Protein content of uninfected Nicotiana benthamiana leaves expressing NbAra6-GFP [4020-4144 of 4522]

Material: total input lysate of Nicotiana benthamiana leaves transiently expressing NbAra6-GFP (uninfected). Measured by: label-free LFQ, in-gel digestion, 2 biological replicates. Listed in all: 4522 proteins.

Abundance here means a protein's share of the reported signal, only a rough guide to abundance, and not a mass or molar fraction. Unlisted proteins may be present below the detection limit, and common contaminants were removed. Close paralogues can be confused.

- NbD029154.1 (homogentisate solanesyltransferase, chloroplastic-like (XP_016499376.1)): 2 ppm, detected in 1 of 2
- NbD025512.1 (probable acetyltransferase NATA1-like (XP_019265751.1)): 2 ppm, detected in 1 of 2
- NbD017227.1 (eukaryotic translation initiation factor 3 subunit F-like (XP_016474705.1)): 2 ppm, detected in 1 of 2
- NbE03059593.1 (non-specific lipid-transfer protein-like protein At2g13820 (XP_016515635.1)): 2 ppm, detected in 1 of 2
- NbD015735.1 (110 kDa U5 small nuclear ribonucleoprotein component CLO (XP_019242520.1)): 2 ppm, detected in 1 of 2
- NbD023173.1 (glycerol-3-phosphate dehydrogenase SDP6, mitochondrial-like (XP_016486623.1)): 2 ppm, detected in 1 of 2
- NbE05067053.1 (probable inactive shikimate kinase like 1, chloroplastic (XP_019225994.1)): 2 ppm, detected in 1 of 2
- NbD016176.1 (importin-4 (XP_009780008.1)): 2 ppm, detected in 1 of 2
- NbD043924.1 (uncharacterized protein LOC104216145 (XP_009764448.1)): 2 ppm, detected in 1 of 2
- NbD035107.1 (clathrin heavy chain 1-like (XP_009611972.1)): 2 ppm, detected in 1 of 2
- NbD047253.1 (deoxyuridine 5-triphosphate nucleotidohydrolase-like (XP_016507124.1)): 2 ppm, detected in 1 of 2
- NbD025395.1 (outer envelope pore protein 24, chloroplastic-like (XP_019230684.1)): 2 ppm, detected in 1 of 2
- NbD037848.1 (miraculin-like (XP_016451306.1)): 2 ppm, detected in 1 of 2
- NbD031204.1 (translocase of chloroplast 34-like (XP_016457516.1)): 1.9 ppm, detected in 1 of 2
- NbE05064728.1 (protein SLOW GREEN 1, chloroplastic-like (XP_016443431.1)): 1.9 ppm, detected in 1 of 2
- NbD010807.1 (triacylglycerol lipase 1 isoform X1 (XP_019234192.1)): 1.9 ppm, detected in 1 of 2
- NbD020719.1 (brefeldin A-inhibited guanine nucleotide-exchange protein 2-like (XP_019226272.1)): 1.9 ppm, detected in 1 of 2
- NbD029889.1 (ABC transporter C family member 14-like (XP_009757900.1)): 1.9 ppm, detected in 1 of 2
- NbD015503.1 (Partial, NADH dehydrogenase subunit 5 (chloroplast) (YP_358734.1)): 1.9 ppm, detected in 1 of 2
- NbD015424.1 (pyruvate dehydrogenase E1 component subunit alpha, mitochondrial-like (XP_009784209.1)): 1.9 ppm, detected in 1 of 2
- NbE05065080.1 (nicotinate phosphoribosyltransferase-like isoform X2 (XP_009760673.1)): 1.9 ppm, detected in 1 of 2
- NbD016324.1 (leucine--tRNA ligase, chloroplastic/mitochondrial-like (XP_016501913.1)): 1.9 ppm, detected in 1 of 2
- NbD021190.1 (protein STRICTOSIDINE SYNTHASE-LIKE 10-like isoform X2 (XP_018621970.1)): 1.9 ppm, detected in 1 of 2
- NbD048328.1 (cytokinin riboside 5-monophosphate phosphoribohydrolase LOG3-like (XP_016500601.1)): 1.9 ppm, detected in 1 of 2
- NbD049137.1 (protein SPA, chloroplastic-like (XP_016482015.1)): 1.9 ppm, detected in 1 of 2
- NbD029197.1 (importin subunit alpha-2-like (XP_019229680.1)): 1.9 ppm, detected in 1 of 2
- NbE05064994.1 (probable ubiquitin conjugation factor E4 (XP_019262394.1)): 1.9 ppm, detected in 1 of 2
- NbD052952.1 (immune-associated nucleotide-binding protein 9 (XP_019242986.1)): 1.9 ppm, detected in 1 of 2
- NbD048109.1 (probable 26S proteasome non-ATPase regulatory subunit 3 (XP_016441825.1)): 1.9 ppm, detected in 1 of 2
- NbD027505.1 (phytochrome-associated serine/threonine-protein phosphatase 3-like (XP_019231820.1)): 1.9 ppm, detected in 1 of 2
- NbD048816.1 (peptidyl-tRNA hydrolase 2, mitochondrial isoform X1 (XP_019246736.1)): 1.9 ppm, detected in 1 of 2
- NbE03054475.1 (serine/threonine protein phosphatase 2A regulatory subunit Bbeta-like isoform X1 (XP_019233826.1)): 1.9 ppm, detected in 1 of 2
- NbD006929.1 (membrane steroid-binding protein 2-like (XP_016490703.1)): 1.9 ppm, detected in 1 of 2
- NbD009075.1 (ras-related protein Rab11B (XP_016492866.1)): 1.9 ppm, detected in 1 of 2
- NbD034262.1 (serine/threonine-protein kinase HT1 (XP_009794338.1)): 1.9 ppm, detected in 1 of 2
- NbD004151.1 (probable hydroxyacylglutathione hydrolase 2, chloroplastic (XP_009589188.1)): 1.9 ppm, detected in 1 of 2
- NbD021050.1 (peptide methionine sulfoxide reductase (XP_019245397.1)): 1.9 ppm, detected in 1 of 2
- NbD028226.1 (subtilisin-like protease (XP_009789823.1)): 1.9 ppm, detected in 1 of 2
- NbD043944.1 (ras-related protein RABA1f-like (XP_019239925.1)): 1.9 ppm, detected in 1 of 2
- NbD002165.1 (glucose-1-phosphate adenylyltransferase large subunit 1 isoform X1 (XP_019247702.1)): 1.9 ppm
- NbD045744.1 (ras GTPase-activating protein-binding protein 2-like (XP_016477862.1)): 1.9 ppm, detected in 1 of 2
- NbD031727.1 (UPF0047 protein YjbQ-like (XP_016438921.1)): 1.9 ppm, detected in 1 of 2
- NbD025159.1 (dehydrin HIRD11-like (XP_016434849.1)): 1.9 ppm, detected in 1 of 2
- NbD011519.1 (TLD domain-containing protein 1 (XP_009599099.1)): 1.8 ppm, detected in 1 of 2
- NbD006781.1 (replication factor C subunit 2 (XP_009796390.1)): 1.8 ppm, detected in 1 of 2
- NbD042259.1 (transmembrane 9 superfamily member 12 (XP_016432367.1)): 1.8 ppm, detected in 1 of 2
- NbE03053549.1 (uncharacterized protein LOC107823804 (XP_016506000.1)): 1.8 ppm, detected in 1 of 2
- NbD003640.1 (single-stranded DNA-binding protein, mitochondrial (XP_009777882.1)): 1.8 ppm, detected in 1 of 2
- NbD028025.1 (ribokinase-like isoform X1 (XP_016483024.1)): 1.8 ppm, detected in 1 of 2
- NbD023656.1 (vesicle-associated protein 1-2-like (XP_009770191.1)): 1.8 ppm, detected in 1 of 2
- NbE44074484.1 (splicing factor U2af small subunit B-like (XP_019236418.1)): 1.8 ppm, detected in 1 of 2
- NbD046486.1 (14-3-3-like protein D (XP_016484892.1)): 1.8 ppm, detected in 1 of 2
- NbD020064.1 (beta-carotene isomerase D27, chloroplastic-like isoform X1 (XP_016489918.1)): 1.8 ppm, detected in 1 of 2
- NbD026774.1 (peroxisomal membrane protein 11D (XP_016458169.1)): 1.8 ppm, detected in 1 of 2
- NbE03055815.1 (eukaryotic translation initiation factor 2 subunit alpha-like (XP_016497175.1)): 1.8 ppm, detected in 1 of 2
- NbD036166.1 (patatin-like protein 3 (XP_009781952.1)): 1.8 ppm, detected in 1 of 2
- NbE44073596.1 (paladin (XP_019232041.1)): 1.8 ppm, detected in 1 of 2
- NbD052898.1 (mitochondrial substrate carrier family protein C (XP_019265529.1)): 1.8 ppm, detected in 1 of 2
- NbD039145.1 (proton pump-interactor 1-like (XP_016484228.1)): 1.8 ppm
- NbD039395.1 (respiratory burst oxidase homolog (BAC56865.1)): 1.8 ppm, detected in 1 of 2
- NbD012112.1 (uncharacterized protein LOC109237104 isoform X1 (XP_019258910.1)): 1.8 ppm, detected in 1 of 2
- NbD035744.1 (mitochondrial carnitine/acylcarnitine carrier-like protein isoform X1 (XP_019240236.1)): 1.8 ppm
- NbD008424.1 (HMG-Y-related protein B-like (XP_016454355.1)): 1.8 ppm, detected in 1 of 2
- NbD016560.1 (succinate dehydrogenase assembly factor 1, mitochondrial-like (XP_016509496.1)): 1.8 ppm, detected in 1 of 2
- NbD030937.1 (uncharacterized protein C24B11.05-like (XP_019234355.1)): 1.8 ppm, detected in 1 of 2
- NbD043144.1 (oleoyl-acyl carrier protein thioesterase 1, chloroplastic-like (XP_009765774.1)): 1.8 ppm, detected in 1 of 2
- NbD017715.1 (beta-adaptin-like protein A (XP_019263314.1)): 1.8 ppm, detected in 1 of 2
- NbD023076.1 (39S ribosomal protein L46, mitochondrial-like (XP_019243067.1)): 1.8 ppm, detected in 1 of 2
- NbD037138.1 (uncharacterized protein LOC107767196 (XP_016441609.1)): 1.8 ppm, detected in 1 of 2
- NbE03060965.1 (B-cell receptor-associated protein 31-like, partial (XP_009779153.1)): 1.8 ppm, detected in 1 of 2
- NbE03054774.1 (ALG-2 interacting protein X-like isoform X1 (XP_016509250.1)): 1.8 ppm, detected in 1 of 2
- NbD007959.1 (lycopene beta cyclase, chloroplastic-like (XP_016489181.1)): 1.8 ppm, detected in 1 of 2
- NbD040889.1 (violaxanthin de-epoxidase, chloroplastic-like (XP_016456554.1)): 1.8 ppm, detected in 1 of 2
- NbE03053748.1 (guanosine nucleotide diphosphate dissociation inhibitor 2 (XP_019229032.1)): 1.8 ppm, detected in 1 of 2
- NbE44074391.1 (ribosome-recycling factor-like (XP_016446181.1)): 1.8 ppm, detected in 1 of 2
- NbD030168.1 (histidine-containing phosphotransfer protein 1-like (XP_019245599.1)): 1.8 ppm, detected in 1 of 2
- NbD015767.1 (uncharacterized protein LOC107763816 (XP_016437831.1)): 1.8 ppm, detected in 1 of 2
- NbD043268.1 (probable linoleate 9S-lipoxygenase 5 isoform X1 (XP_016445061.1)): 1.8 ppm
- NbD052567.1 (probable LRR receptor-like serine/threonine-protein kinase At1g06840 (XP_016502498.1)): 1.8 ppm, detected in 1 of 2
- NbD003975.1 (GDSL esterase/lipase At5g03980-like (XP_016454575.1)): 1.8 ppm
- NbD046408.1 (methyl-CpG-binding domain-containing protein 10-like (XP_009794601.1)): 1.7 ppm, detected in 1 of 2
- NbD017939.1 (60S acidic ribosomal protein P0 (XP_019224266.1)): 1.7 ppm, detected in 1 of 2
- NbD035691.1 (Partial, tetraspanin-3-like (XP_019227598.1)): 1.7 ppm, detected in 1 of 2
- NbD022668.1 (uncharacterized protein LOC109232875 (XP_019254106.1)): 1.7 ppm, detected in 1 of 2
- NbD019563.1 (putative clathrin assembly protein At2g01600 (XP_019260584.1)): 1.7 ppm
- NbD009116.1 (protein LST8 homolog (XP_019226174.1)): 1.7 ppm, detected in 1 of 2
- NbD007594.1 (uncharacterized protein LOC109214761 (XP_019234252.1)): 1.7 ppm, detected in 1 of 2
- NbE44069601.1 (serine/threonine-protein kinase SMG1-like (XP_019252866.1)): 1.7 ppm, detected in 1 of 2
- NbD002741.1 (gamma-soluble NSF attachment protein-like (XP_016444835.1)): 1.7 ppm, detected in 1 of 2
- NbD025772.1 (chloride channel protein CLC-b-like (XP_016452799.1)): 1.7 ppm, detected in 1 of 2
- NbE03055037.1 (cullin-1 isoform X1 (XP_016445418.1)): 1.7 ppm, detected in 1 of 2
- NbD051620.1 (exocyst complex component SEC6 isoform X1 (XP_009781051.1)): 1.7 ppm, detected in 1 of 2
- NbD034550.1 (probable galactinol--sucrose galactosyltransferase 6 (XP_019230578.1)): 1.7 ppm, detected in 1 of 2
- NbD005637.1 (26S proteasome non-ATPase regulatory subunit 10 (XP_019227056.1)): 1.7 ppm, detected in 1 of 2
- NbD038608.1 (uncharacterized protein LOC104221730 (XP_009771151.1)): 1.7 ppm, detected in 1 of 2
- NbD027041.1 (probable polygalacturonase (XP_019264940.1)): 1.7 ppm, detected in 1 of 2
- NbE44069074.1 (UPF0613 protein PB24D3.06c isoform X2 (XP_019226107.1)): 1.7 ppm, detected in 1 of 2
- NbD024821.1 (protein BONZAI 1-like (XP_016502486.1)): 1.7 ppm, detected in 1 of 2
- NbE05065182.1 (glyoxysomal fatty acid beta-oxidation multifunctional protein MFP-a (XP_019263551.1)): 1.7 ppm, detected in 1 of 2
- NbD051721.1 (probable protein phosphatase 2C 26 (XP_009784490.1)): 1.7 ppm, detected in 1 of 2
- NbD044669.1 (ras-related protein RABE1c-like (XP_016441463.1)): 1.7 ppm, detected in 1 of 2
- NbE44069193.1 (syntaxin-51-like isoform X2 (XP_016487966.1)): 1.7 ppm, detected in 1 of 2
- NbD017509.1 (GTP-binding protein At2g22870 (XP_016449166.1)): 1.7 ppm, detected in 1 of 2
- NbD006956.1 (glutamine synthetase cytosolic isozyme 1-1-like isoform X1 (XP_019224484.1)): 1.7 ppm, detected in 1 of 2
- NbD043515.1 (CBL-interacting serine/threonine-protein kinase 3-like (XP_016487051.1)): 1.7 ppm, detected in 1 of 2
- NbD025389.1 (U1 small nuclear ribonucleoprotein 70 kDa (XP_019229711.1)): 1.7 ppm, detected in 1 of 2
- NbD020626.1 (serine carboxypeptidase-like (XP_019248753.1)): 1.7 ppm, detected in 1 of 2
- NbD030005.1 (secoisolariciresinol dehydrogenase-like (XP_019245258.1)): 1.7 ppm, detected in 1 of 2
- NbD004439.1 (2-methoxy-6-polyprenyl-1,4-benzoquinol methylase, mitochondrial (XP_019224546.1)): 1.7 ppm, detected in 1 of 2
- NbE03060373.1 (acyl-CoA dehydrogenase family member 10 (XP_009761200.1)): 1.7 ppm, detected in 1 of 2
- NbD010537.1 (nudix hydrolase 15, mitochondrial-like (XP_016456356.1)): 1.7 ppm, detected in 1 of 2
- NbD051574.1 (DNA-directed RNA polymerases II, IV and V subunit 8B-like (XP_019267770.1)): 1.7 ppm, detected in 1 of 2
- NbD016650.1 (sorcin-like isoform X1 (XP_009623522.1)): 1.7 ppm, detected in 1 of 2
- NbD022798.1 (RNA-binding KH domain-containing protein PEPPER-like (XP_016450150.1)): 1.7 ppm, detected in 1 of 2
- NbD048351.1 (uncharacterized protein LOC107766930 (XP_016441316.1)): 1.6 ppm, detected in 1 of 2
- NbD036530.1 (HMG-Y-related protein A-like (XP_016459948.1)): 1.6 ppm
- NbE05065024.1 (vacuolar protein sorting-associated protein 35A-like (XP_016445912.1)): 1.6 ppm, detected in 1 of 2
- NbD041766.1 (probable serine protease EDA2 isoform X2 (XP_019227905.1)): 1.6 ppm, detected in 1 of 2
- NbE03060556.1 (thioredoxin domain-containing protein PLP3B-like (XP_016509247.1)): 1.6 ppm, detected in 1 of 2
- NbD037891.1 (dihydroorotate dehydrogenase (quinone), mitochondrial (XP_019261272.1)): 1.6 ppm, detected in 1 of 2
- NbE03055776.1 (agmatine deiminase (XP_019252222.1)): 1.6 ppm, detected in 1 of 2
- NbD033928.1 (translin-associated protein X isoform X2 (XP_009778298.1)): 1.6 ppm, detected in 1 of 2
- NbE03056963.1 (glucose and ribitol dehydrogenase homolog 1-like (XP_016496446.1)): 1.6 ppm, detected in 1 of 2
- NbD008908.1 (yrdC domain-containing protein, mitochondrial isoform X2 (XP_009798166.1)): 1.6 ppm, detected in 1 of 2
- NbD042150.1 (probable 2-carboxy-D-arabinitol-1-phosphatase isoform X1 (XP_016451862.1)): 1.6 ppm, detected in 1 of 2